**Positive-mode lipid profile of oleate-loaded human Hep3B hepatoma cells (PNPLA3 wild type)**

Human Hep3B hepatocellular carcinoma cells carrying wild-type PNPLA3 were given 100 µM oleic acid for 24 h and then extracted for untargeted reversed-phase LC-MS lipidomics in positive ion mode. Oleate loading drives fatty acid storage as triglyceride in cytoplasmic lipid droplets. Positive mode favours neutral lipids such as triglycerides, diglycerides, cholesteryl esters and cholesterol.

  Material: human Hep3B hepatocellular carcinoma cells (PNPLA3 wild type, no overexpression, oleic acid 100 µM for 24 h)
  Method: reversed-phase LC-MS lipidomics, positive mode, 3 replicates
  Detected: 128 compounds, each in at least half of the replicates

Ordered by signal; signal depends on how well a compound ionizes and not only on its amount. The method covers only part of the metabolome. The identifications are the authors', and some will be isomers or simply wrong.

| rank | metabolite |
| --- | --- |
| 1 | TG 16:0_18:1_18:1 |
| 2 | TG 16:1_18:1_18:1 |
| 3 | TG 16:0_16:1_18:1 |
| 4 | TG 18:1_18:1_20:1 |
| 5 | TG 16:0_16:0_18:1 |
| 6 | Cholesterol |
| 7 | TG 16:0_18:0_18:1 |
| 8 | TG 14:0_16:0_18:1 |
| 9 | TG 18:1_20:1_20:1 |
| 10 | TG 14:0_16:1_18:1 |
| 11 | TG 16:1_16:1_18:1 |
| 12 | TG 16:0_20:1_20:1 |
| 13 | PE 18:1_20:4 |
| 14 | TG 18:1_18:1_20:4 |
| 15 | PE 18:1_18:1 |
| 16 | TG 18:1_18:2_20:1 |
| 17 | TG 16:0_17:1_18:1 |
| 18 | PE 18:0_20:4 |
| 19 | TG 17:0_18:1_18:1 |
| 20 | TG 18:1_18:1_20:3 |
| 21 | TG 16:0_16:0_16:0 |
| 22 | TG 18:1_20:1_20:4 |
| 23 | TG 16:0_18:1_24:1 |
| 24 | TG 16:0_16:0_18:0 |
| 25 | TG 18:1_20:1_20:3 |
| 26 | TG 18:0_18:1_20:4 |
| 27 | TG 18:1_18:1_22:2 |
| 28 | TG 18:1_18:1_22:6 |
| 29 | TG 18:1_18:1_22:4 |
| 30 | PE 16:0_18:1 |
| 31 | TG 16:0_18:1_22:4 |
| 32 | TG 18:1_18:1_22:5 |
| 33 | PE 18:1_22:6 |
| 34 | TG 16:0_17:0_18:1 |
| 35 | TG 14:0_16:0_16:0 |
| 36 | TG 15:0_16:0_18:1 |
| 37 | PE 18:1_18:2 |
| 38 | TG 16:0_18:1_22:6 |
| 39 | TG 15:0_16:1_18:1 |
| 40 | TG 16:0_16:1_20:4 |
| 41 | TG 17:0_18:1_20:1 |
| 42 | CE 18:1 |
| 43 | TG 16:0_18:1_22:5 |
| 44 | PE 18:0_18:1 |
| 45 | TG 18:1_20:1_22:2 |
| 46 | TG 17:1_18:1_22:1 |
| 47 | TG 16:1_18:1_22:5 |
| 48 | DG 18:0_20:4 |
| 49 | TG 16:0_20:1_24:1 |
| 50 | TG 14:1_16:1_18:1 |
| 51 | PE 18:1_20:1 |
| 52 | TG 18:1_18:1_24:0 |
| 53 | TG 16:1_18:1_22:6 |
| 54 | PE 16:1_18:1 |
| 55 | PE 18:1_20:3 |
| 56 | TG 20:1_20:1_20:3 |
| 57 | TG 14:0_16:0_17:1 |
| 58 | PE 20:1_20:4 |
| 59 | PG 18:1_18:1 |
| 60 | PI 38:4 |
| 61 | TG 14:0_14:0_16:0 |
| 62 | TG 18:1_18:1_22:0 |
| 63 | TG 18:0_20:1_20:4 |
| 64 | TG 16:0_20:1_22:6 |
| 65 | TG 17:1_18:1_18:2 |
| 66 | PE 18:0_18:2 |
| 67 | TG 18:1_20:1_22:6 |
| 68 | TG 16:0_18:1_24:0 |
| 69 | PE 18:0_22:6 |
| 70 | TG 16:0_18:1_22:0 |
| 71 | TG 16:0_16:0_24:1 |
| 72 | TG 12:0_14:0_18:1 |
| 73 | DG 18:1_18:1 |
| 74 | PS 18:0_20:4 |
| 75 | PE 18:1_20:5 |
| 76 | TG 17:0_18:1_22:1 |
| 77 | PS 16:0_18:1 |
| 78 | PE 18:0_20:3 |
| 79 | PS 18:0_18:1 |
| 80 | TG 17:1_20:1_22:1 |
| 81 | DG 18:1_20:4 |
| 82 | TG 17:1_18:1_22:2 |
| 83 | PS 18:0_22:6 |
| 84 | TG 16:0_16:0_17:0 |
| 85 | PE 18:1_22:5 |
| 86 | CE 20:4 |
| 87 | CE 18:2 |
| 88 | PE 18:0_20:5 |
| 89 | DG 16:0_18:1 |
| 90 | Cer 18:1;O2/24:1 |
| 91 | TG 12:0_17:1_18:1 |
| 92 | PE 20:1_22:6 |
| 93 | TG 14:0_16:0_18:3 |
| 94 | TG 15:1_16:1_18:1 |
| 95 | PI 38:5 |
| 96 | PE 18:0_22:5 |
| 97 | CE 22:6 |
| 98 | TG 16:0_18:2_18:3 |
| 99 | TG 18:0_18:0_20:4 |
| 100 | Cer 18:1;O2/16:0 |
| 101 | PE 18:1_20:2 |
| 102 | PE 17:1_18:1 |
| 103 | PE 17:0_20:4 |
| 104 | TG 18:1_20:2_24:1 |
| 105 | PE 18:0_20:2 |
| 106 | PE 20:4_22:1 |
| 107 | TG 14:0_15:0_18:1 |
| 108 | PS 18:1_20:4 |
| 109 | Cer 18:1;O2/24:0 |
| 110 | CE 20:3 |
| 111 | DG 18:1_20:1 |
| 112 | LPC 18:1 |
| 113 | Cer 18:2;O2/24:1 |
| 114 | PS 34:1 |
| 115 | PE 16:0_20:5 |
| 116 | PE 18:0_20:1 |
| 117 | PE 16:1_20:4 |
| 118 | PE 37:2 |
| 119 | PE 42:6 |
| 120 | CE 22:5 |
| 121 | Coenzyme Q9 |
| 122 | DG 18:0_20:3 |
| 123 | LPC 20:4 |
| 124 | HexCer 18:1;O2/16:0 |
| 125 | Cer 18:1;O2/22:0 |
| 126 | LPE 18:0 |
| 127 | DG 16:1_18:1 |
| 128 | LPC 18:0 |

Triglycerides with one or two oleoyl (18:1) chains dominate, led by TG 16:0_18:1_18:1, as expected after oleate feeding. Free cholesterol and the phosphatidylethanolamines 18:1_20:4, 18:1_18:1 and 18:0_20:4 are the most intense non-triglyceride features. Intact phosphatidylcholines do not appear in this list, so it is not a full picture of membrane lipids.